Title: TG 18:1_35:3

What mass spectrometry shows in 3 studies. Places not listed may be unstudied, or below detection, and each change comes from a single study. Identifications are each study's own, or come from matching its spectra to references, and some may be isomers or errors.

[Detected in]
blood plasma (Homo sapiens) — 1 study
blood plasma (Mus musculus) — 1 study
liver (Rattus norvegicus) — 1 study

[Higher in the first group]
plasma of mice bearing WM3000 human melanoma xenografts; long-chain triglyceride ketogenic diet vs control diet: 1.5× (n=12)
plasma of mice bearing WM47 human melanoma xenografts; long-chain triglyceride ketogenic diet vs control diet: 1.8× (n=7)